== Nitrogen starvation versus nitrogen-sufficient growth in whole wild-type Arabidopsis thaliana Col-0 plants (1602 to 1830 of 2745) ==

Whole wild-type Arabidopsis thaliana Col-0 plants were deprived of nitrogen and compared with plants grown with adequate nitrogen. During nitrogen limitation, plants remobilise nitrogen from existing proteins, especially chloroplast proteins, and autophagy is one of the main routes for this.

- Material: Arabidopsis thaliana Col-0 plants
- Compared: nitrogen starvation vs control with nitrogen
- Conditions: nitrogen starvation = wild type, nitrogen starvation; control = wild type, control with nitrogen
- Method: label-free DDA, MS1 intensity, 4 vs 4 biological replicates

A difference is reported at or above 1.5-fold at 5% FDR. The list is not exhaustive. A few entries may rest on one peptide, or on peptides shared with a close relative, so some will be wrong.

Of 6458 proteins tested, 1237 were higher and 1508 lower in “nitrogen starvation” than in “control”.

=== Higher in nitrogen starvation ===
- PCS1 Glutathione gamma-glutamylcysteinyltransferase 1  1.9x, 4/4 agree
- ATG7 Ubiquitin-like modifier-activating enzyme atg7  1.9x, 4/4 agree
- AHL1 AT-hook motif nuclear-localized protein 1  1.9x, 4/4 agree
- AT5G16550.1 LDAP Interacting Protein  1.8x, 4/4 agree
- PDIL1-5 Protein disulfide isomerase-like 1-5  1.8x, 4/4 agree
- TS2 Threonine synthase 2, chloroplastic  1.8x, 4/4 agree
- CID3 Polyadenylate-binding protein-interacting protein 3  1.8x, 4/4 agree
- At4g16260 Probable glucan endo-1,3-beta-glucosidase At4g16260  1.8x, 4/4 agree
- MLO12 MLO-like protein 12  1.8x, 4/4 agree
- FLS3 Flavonol synthase 3  1.8x, 4/4 agree
- PGD2 6-phosphogluconate dehydrogenase, decarboxylating 2  1.8x, 4/4 agree
- At3g52920 Uncharacterized protein At3g52920  1.8x, 4/4 agree
- TPR1 Topless-related protein 1  1.8x, 4/4 agree
- ACR3 ACT domain-containing protein ACR3  1.8x, 4/4 agree
- PRR2 Pinoresinol reductase 2  1.8x, 4/4 agree
- CERK1 Chitin elicitor receptor kinase 1  1.8x, 4/4 agree
- At5g66420 AT5g66420/K1F13_7  1.8x, 4/4 agree
- At2g27900 AT2G27900 protein  1.8x, 4/4 agree
- ENGASE1 Cytosolic endo-beta-N-acetylglucosaminidase 1  1.8x, 2/2 agree
- NAPRT2 Nicotinate phosphoribosyltransferase 2  1.8x, 4/4 agree
- BET11 Bet1-like SNARE 1-1  1.8x, 4/4 agree
- ETFA Electron transfer flavoprotein subunit alpha, mitochondrial  1.8x, 4/4 agree
- At2g21620 RESPONSIVE TO DESICCATION 2  1.8x, 4/4 agree
- NIC2 Nicotinamidase 2  1.8x, 4/4 agree
- CDI Protein CDI  1.8x, 4/4 agree
- KINB2 SNF1-related protein kinase regulatory subunit beta-2  1.8x, 4/4 agree
- GAD2 Glutamate decarboxylase 2  1.8x, 4/4 agree
- At4g23730 glucose-6-phosphate 1-epimerase  1.8x, 4/4 agree
- RFS1 Probable galactinol--sucrose galactosyltransferase 1  1.8x, 4/4 agree
- At1g05150 Uncharacterized TPR repeat-containing protein At1g05150  1.8x, 4/4 agree
- ETFB Electron transfer flavoprotein subunit beta, mitochondrial  1.8x, 4/4 agree
- PIMT1 Protein-L-isoaspartate O-methyltransferase 1  1.8x, 4/4 agree
- At1g43910 AAA-ATPase At1g43910  1.8x, 4/4 agree
- CAMTA3 Calmodulin-binding transcription activator 3  1.8x, 4/4 agree
- ENODL13 Early nodulin-like protein 13  1.8x, 4/4 agree
- ACLA-1 ATP-citrate synthase alpha chain protein 1  1.8x, 4/4 agree
- At2g02240 F-box protein At2g02240  1.8x, 4/4 agree
- URH2 Probable uridine nucleosidase 2  1.8x, 4/4 agree
- At3g11780 MD-2-related lipid recognition domain-containing protein / ML domain-containing protein  1.8x, 4/4 agree
- PVA22 Vesicle-associated protein 2-2  1.8x, 4/4 agree
- AT5G43400.1  1.8x, 4/4 agree
- At3g19430 Late embryogenesis abundant protein-related / LEA protein-like protein  1.8x, 4/4 agree
- PDS5C Sister chromatid cohesion protein PDS5 homolog C  1.8x, 4/4 agree
- PER51 Peroxidase 51  1.8x, 4/4 agree
- CYP74A Allene oxide synthase, chloroplastic  1.8x, 4/4 agree
- FBA5 Fructose-bisphosphate aldolase 5, cytosolic  1.8x, 4/4 agree
- At1g75680 Endoglucanase 10  1.8x, 4/4 agree
- At5g27820 (thale cress) hypothetical protein  1.8x, 4/4 agree
- KLCR1 Protein KINESIN LIGHT CHAIN-RELATED 1  1.8x, 4/4 agree
- AOX1A Ubiquinol oxidase 1a, mitochondrial  1.8x, 4/4 agree
- SCAMP3 Secretory carrier-associated membrane protein 3  1.8x, 4/4 agree
- At5g25770 Alpha/beta-Hydrolases superfamily protein  1.8x, 4/4 agree
- POLIA DNA polymerase I A, chloroplastic/mitochondrial  1.8x, 4/4 agree
- At3g08840 D-alanine-D-alanine ligase family  1.8x, 4/4 agree
- At1g21670 (thale cress) hypothetical protein  1.8x, 4/4 agree
- SNAP33 SNAP25 homologous protein SNAP33  1.8x, 4/4 agree
- VP22-1 Vacuolar protein sorting-associated protein 22 homolog 1  1.8x, 4/4 agree
- At3g53100 GDSL esterase/lipase At3g53100  1.8x, 4/4 agree
- At3g02880 Probable inactive receptor kinase At3g02880  1.8x, 4/4 agree
- At3g06770 Polygalacturonase Clade F 4  1.8x, 4/4 agree
- BPA1 Binding partner of ACD11 1  1.8x, 4/4 agree
- At1g06840 Probable LRR receptor-like serine/threonine-protein kinase At1g06840  1.8x, 4/4 agree
- VPS32.1 Vacuolar protein sorting-associated protein 32 homolog 1  1.8x, 4/4 agree
- SPS1 Sucrose-phosphate synthase 1  1.8x, 4/4 agree
- MTN1 5'-methylthioadenosine nucleosidase  1.8x, 4/4 agree
- GULLO2 L-gulonolactone oxidase 2  1.8x, 4/4 agree
- At5g08300 Succinate--CoA ligase [ADP-forming] subunit alpha-1, mitochondrial  1.8x, 4/4 agree
- APK1 Adenylyl-sulfate kinase 1, chloroplastic  1.8x, 4/4 agree
- EMB1144 Chorismate synthase, chloroplastic  1.8x, 4/4 agree
- UXS2 UDP-glucuronic acid decarboxylase 2  1.8x, 4/4 agree
- MS2 5-methyltetrahydropteroyltriglutamate--homocysteine methyltransferase 2  1.8x, 4/4 agree
- S-ACP-DES4 Stearoyl-[acyl-carrier-protein] 9-desaturase 4, chloroplastic  1.8x, 4/4 agree
- At3g04780 PITH domain-containing protein At3g04780  1.8x, 4/4 agree
- At4g02340 soluble epoxide hydrolase  1.8x, 4/4 agree
- TTL Uric acid degradation bifunctional protein TTL  1.8x, 4/4 agree
- At2g14390 Uncharacterized protein At2g14390  1.8x, 4/4 agree
- At1g14210 Uncharacterized protein  1.8x, 4/4 agree
- PATL2 Patellin-2  1.8x, 4/4 agree
- VHA-a1 V-type proton ATPase subunit a1  1.8x, 4/4 agree
- VHA-G2 V-type proton ATPase subunit G2  1.8x, 4/4 agree
- At1g45015 MD-2-related lipid recognition domain-containing protein  1.8x, 4/4 agree
- At5g08160 serine/threonine protein kinase 3  1.8x, 4/4 agree
- SYP132 Syntaxin-132  1.8x, 4/4 agree
- CDKF-1 Cyclin-dependent kinase F-1  1.8x, 4/4 agree
- OTU1 OVARIAN TUMOR DOMAIN-containing deubiquitinating enzyme 1  1.8x, 4/4 agree
- RHM1 Trifunctional UDP-glucose 4,6-dehydratase/UDP-4-keto-6-deoxy-D-glucose 3,5-epimerase/UDP-4-keto-L-rhamnose-reductase RHM1  1.8x, 4/4 agree
- PGL3 6-phosphogluconolactonase 3, chloroplastic  1.8x, 4/4 agree
- OEP61 Outer envelope protein 61  1.8x, 4/4 agree
- UGT74B1 UDP-glycosyltransferase 74B1  1.8x, 4/4 agree
- At3g19010 Fe2OG dioxygenase domain-containing protein  1.8x, 4/4 agree
- CPK5 Calcium-dependent protein kinase 5  1.8x, 4/4 agree
- WPP1 WPP domain-containing protein 1  1.8x, 4/4 agree
- At4g26910 Dihydrolipoyllysine-residue succinyltransferase component of 2-oxoglutarate dehydrogenase complex 2, mitochondrial  1.8x, 4/4 agree
- GAPCP1 Glyceraldehyde-3-phosphate dehydrogenase GAPCP1, chloroplastic  1.8x, 4/4 agree
- PME44 Probable pectinesterase/pectinesterase inhibitor 44  1.8x, 4/4 agree
- MSRB5 Peptide methionine sulfoxide reductase B5  1.8x, 4/4 agree
- GSTF8 Glutathione S-transferase F8, chloroplastic  1.8x, 4/4 agree
- AGD12 ADP-ribosylation factor GTPase-activating protein AGD12  1.8x, 4/4 agree
- ACO3 Aconitate hydratase 3, mitochondrial  1.8x, 4/4 agree
- At1g12200 Flavin-containing monooxygenase FMO GS-OX-like 2  1.8x, 4/4 agree
- MSSP2 Monosaccharide-sensing protein 2  1.8x, 4/4 agree
- At4g11860 Uncharacterized protein AT4g11860  1.8x, 4/4 agree
- NUP155 Nuclear pore complex protein NUP155  1.8x, 4/4 agree
- AMC9 Metacaspase-9  1.8x, 4/4 agree
- At3g17900 TRAPP-interacting plant protein  1.8x, 4/4 agree
- At1g28000 Pentatricopeptide repeat (PPR) superfamily protein  1.8x, 4/4 agree
- PUX7 Plant UBX domain-containing protein 7  1.8x, 4/4 agree
- At5g57330 glucose-6-phosphate 1-epimerase  1.8x, 4/4 agree
- KCS19 3-ketoacyl-CoA synthase 19  1.8x, 4/4 agree
- BIO3-BIO1 Bifunctional dethiobiotin synthetase/7,8-diamino-pelargonic acid aminotransferase, mitochondrial  1.7x, 4/4 agree
- SSU2 3-isopropylmalate dehydratase small subunit 2  1.7x, 4/4 agree
- RANGAP1 RAN GTPase-activating protein 1  1.7x, 4/4 agree
- SSU3 3-isopropylmalate dehydratase small subunit 3  1.7x, 4/4 agree
- At1g09160 Probable protein phosphatase 2C 5  1.7x, 4/4 agree
- I-2 Protein phosphatase inhibitor 2  1.7x, 4/4 agree

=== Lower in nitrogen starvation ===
- ABCF4 ABC transporter F family member 4  2.5x, 4/4 agree
- RS2Z32 Serine/arginine-rich splicing factor RS2Z32  2.5x, 2/2 agree
- XYLA Xylose isomerase  2.5x, 4/4 agree
- KTI5 Kunitz trypsin inhibitor 5  2.5x, 4/4 agree
- PEX11D Peroxisomal membrane protein 11D  2.5x, 4/4 agree
- rps7-A Small ribosomal subunit protein uS7cz/uS7cy  2.5x, 4/4 agree
- At1g23205 (thale cress) hypothetical protein  2.5x, 3/3 agree
- At5g26110 non-specific serine/threonine protein kinase  2.5x, 4/4 agree
- At5g20600 AT5g20600/F7C8_190  2.5x, 4/4 agree
- ATS1 Glycerol-3-phosphate acyltransferase, chloroplastic  2.5x, 4/4 agree
- AT4G10060.2 GlcCer-degrading enzyme (glucosylceramidase) 3  2.5x, 4/4 agree
- IBR3 Probable acyl-CoA dehydrogenase IBR3  2.5x, 4/4 agree
- CTPA1 Carboxyl-terminal-processing peptidase 1, chloroplastic  2.5x, 4/4 agree
- CLPF Clp protease adapter protein ClpF, chloroplastic  2.5x, 4/4 agree
- At3g11930 UspA domain-containing protein  2.5x, 4/4 agree
- AT4G23820.1  2.5x, 3/3 agree
- At4g21105 Cytochrome-c oxidase/ electron carrier  2.5x, 4/4 agree
- ALT3 Acyl-acyl carrier protein thioesterase ATL3, chloroplastic  2.5x, 3/3 agree
- At2g10940 At2g10940/F15K19.1  2.5x, 4/4 agree
- HEME1 Uroporphyrinogen decarboxylase 1, chloroplastic  2.5x, 4/4 agree
- atpE ATP synthase epsilon chain, chloroplastic  2.5x, 4/4 agree
- rps2 Small ribosomal subunit protein uS2c  2.5x, 4/4 agree
- At1g24610 (thale cress) hypothetical protein  2.5x, 4/4 agree
- CHR17 ISWI chromatin-remodeling complex ATPase CHR17  2.5x, 4/4 agree
- HST1 Protein HASTY 1  2.5x, 4/4 agree
- rpl16 Large ribosomal subunit protein uL16c  2.5x, 4/4 agree
- At3g06610 DNA-binding enhancer protein-like protein  2.5x, 4/4 agree
- MORF2 Multiple organellar RNA editing factor 2, chloroplastic  2.5x, 4/4 agree
- At5g39080 Uncharacterized protein  2.5x, 4/4 agree
- At1g74770 Zinc finger protein BRUTUS-like At1g74770  2.5x, 4/4 agree
- DXR 1-deoxy-D-xylulose 5-phosphate reductoisomerase, chloroplastic  2.5x, 4/4 agree
- RPL10 Large ribosomal subunit protein uL10c  2.5x, 4/4 agree
- GLT1 Glutamate synthase 1 [NADH], chloroplastic  2.5x, 4/4 agree
- GGPPS1 Heterodimeric geranylgeranyl pyrophosphate synthase large subunit 1, chloroplastic  2.5x, 4/4 agree
- ATTI6 Defensin-like protein 197  2.5x, 3/3 agree
- At3g59500 Integral membrane HRF1 family protein  2.5x, 4/4 agree
- At3g06530 Uncharacterized protein At3g06530  2.5x, 4/4 agree
- At2g34050 ATP synthase mitochondrial F1 complex assembly factor 1  2.5x, 4/4 agree
- HP30-1 Chloroplastic import inner membrane translocase subunit HP30-1  2.5x, 4/4 agree
- TGG2 Myrosinase 2  2.5x, 4/4 agree
- AT3G56990.1 embryo sac development arrest 7  2.4x, 2/2 agree
- ATPC1 ATP synthase gamma chain 1, chloroplastic  2.4x, 4/4 agree
- BGAL4 Beta-galactosidase 4  2.4x, 4/4 agree
- At5g59870 Probable histone H2A.7  2.4x, 4/4 agree
- At5g14910 AT5g14910/F2G14_30  2.4x, 4/4 agree
- CCS Copper chaperone for superoxide dismutase, chloroplastic/cytosolic  2.4x, 4/4 agree
- At1g01080 RNA-binding (RRM/RBD/RNP motifs) family protein  2.4x, 4/4 agree
- At2g29340 Tropinone reductase homolog At2g29340  2.4x, 4/4 agree
- At2g17320 AT2G17320 protein  2.4x, 4/4 agree
- At1g21680 DPP6 N-terminal domain-like protein  2.4x, 4/4 agree
- EXO Protein EXORDIUM  2.4x, 4/4 agree
- DRG3 Developmentally-regulated G-protein 3  2.4x, 4/4 agree
- LHCB4.1 Chlorophyll a-b binding protein CP29.1, chloroplastic  2.4x, 4/4 agree
- CURT1A Protein CURVATURE THYLAKOID 1A, chloroplastic  2.4x, 4/4 agree
- At2g01755 DUF7734 domain-containing protein  2.4x, 4/4 agree
- CKL8 Casein kinase 1-like protein 8  2.4x, 4/4 agree
- PFC1 Ribosomal RNA small subunit methyltransferase, chloroplastic  2.4x, 2/2 agree
- PSBS Photosystem II 22 kDa protein, chloroplastic  2.4x, 4/4 agree
- RPL31 Large ribosomal subunit protein bL31c  2.4x, 4/4 agree
- At1g58060 DExH-box ATP-dependent RNA helicase DExH7, chloroplastic  2.4x, 4/4 agree
- RPS9 Small ribosomal subunit protein uS9c  2.4x, 4/4 agree
- At2g35830 AT2G35830 protein  2.4x, 4/4 agree
- ABCI8 Iron-sulfur cluster assembly SufBD family protein ABCI8, chloroplastic  2.4x, 4/4 agree
- AT5G36700.1 2-phosphoglycolate phosphatase 1  2.4x, 4/4 agree
- LIS U4/U6 small nuclear ribonucleoprotein PRP4-like protein  2.4x, 4/4 agree
- At5g27970 ARM repeat superfamily protein  2.4x, 4/4 agree
- At3g55800 Sedoheptulose-1,7-bisphosphatase, chloroplastic  2.4x, 4/4 agree
- At1g14345 NAD(P)-linked oxidoreductase superfamily protein  2.4x, 4/4 agree
- RPL27 Large ribosomal subunit protein bL27c  2.4x, 4/4 agree
- CHX6b Cation/H(+) antiporter 6B  2.4x, 4/4 agree
- THF1 Protein THYLAKOID FORMATION 1, chloroplastic  2.4x, 4/4 agree
- ENP1 Bystin  2.4x, 4/4 agree
- At4g30330 PORCUPINE LIKE, Sm protein E2  2.4x, 4/4 agree
- At5g22620 Probable 2-carboxy-D-arabinitol-1-phosphatase  2.4x, 4/4 agree
- PETs Polyprotein of EF-Ts, chloroplastic  2.4x, 4/4 agree
- CAX1 Vacuolar cation/proton exchanger 1  2.4x, 4/4 agree
- At1g14170 F7A19.25 protein  2.4x, 4/4 agree
- CPN60A1 Chaperonin 60 subunit alpha 1, chloroplastic  2.4x, 4/4 agree
- HSP90-5 Heat shock protein 90-5, chloroplastic  2.4x, 4/4 agree
- MURE UDP-N-acetylmuramoyl-L-alanyl-D-glutamate--2,6-diaminopimelate ligase MurE homolog, chloroplastic  2.4x, 4/4 agree
- CML50 Probable calcium-binding protein CML50  2.4x, 4/4 agree
- CPN60B2 Chaperonin 60 subunit beta 2, chloroplastic  2.3x, 4/4 agree
- HEMB1 Delta-aminolevulinic acid dehydratase 1, chloroplastic  2.3x, 4/4 agree
- SHM1 Serine hydroxymethyltransferase 1, mitochondrial  2.3x, 4/4 agree
- RH20 DEAD-box ATP-dependent RNA helicase 20  2.3x, 4/4 agree
- At3g19650 At3g19650  2.3x, 4/4 agree
- At5g48220 indole-3-glycerol-phosphate synthase  2.3x, 4/4 agree
- At1g56220 Dormancy-associated protein homolog 3  2.3x, 3/3 agree
- PYRR Riboflavin biosynthesis protein PYRR, chloroplastic  2.3x, 4/4 agree
- MED12 Mediator of RNA polymerase II transcription subunit 12  2.3x, 2/2 agree
- At2g18510 EMBRYO DEFECTIVE 2444  2.3x, 4/4 agree
- At1g04830 Ypt/Rab-GAP domain of gyp1p superfamily protein  2.3x, 4/4 agree
- U2AF65A Splicing factor U2af large subunit A  2.3x, 4/4 agree
- LHCB1.3 Chlorophyll a-b binding protein 1, chloroplastic  2.3x, 4/4 agree
- At3g09890 (thale cress) hypothetical protein  2.3x, 4/4 agree
- At5g53180 Polypyrimidine tract-binding protein homolog 2  2.3x, 4/4 agree
- At1g30820 CTP synthase 1  2.3x, 4/4 agree
- At3g24080 KRR1 family protein  2.3x, 4/4 agree
- At5g58370 EngB-type G domain-containing protein  2.3x, 4/4 agree
- At1g32060 Phosphoribulokinase, chloroplastic  2.3x, 4/4 agree
- UGT73B1 UDP-glycosyltransferase 73B1  2.3x, 4/4 agree
- At4g10300 (S)-ureidoglycine aminohydrolase cupin domain-containing protein  2.3x, 4/4 agree
- At4g27450 HYPOXIA RESPONSE UNKNOWN PROTEIN 54  2.3x, 4/4 agree
- MAD2 Mitotic spindle checkpoint protein MAD2  2.3x, 4/4 agree
- UGT87A1 UDP-glycosyltransferase 87A1  2.3x, 4/4 agree
- P5CSB Delta-1-pyrroline-5-carboxylate synthase B  2.3x, 4/4 agree
- CYP716A2 Cytochrome P450 716A2  2.3x, 4/4 agree
- FAB2 Stearoyl-[acyl-carrier-protein] 9-desaturase 7, chloroplastic  2.3x, 4/4 agree
- At1g06690 Uncharacterized oxidoreductase At1g06690, chloroplastic  2.3x, 4/4 agree
- RPL24 Large ribosomal subunit protein uL24c  2.3x, 4/4 agree
- ADF6 Actin-depolymerizing factor 6  2.3x, 4/4 agree
- LHCB3 Chlorophyll a-b binding protein 3, chloroplastic  2.3x, 4/4 agree
- PDIL2-3 Protein disulfide-isomerase 2-3  2.3x, 4/4 agree
- PRP38 Pre-mRNA-splicing factor 38  2.3x, 4/4 agree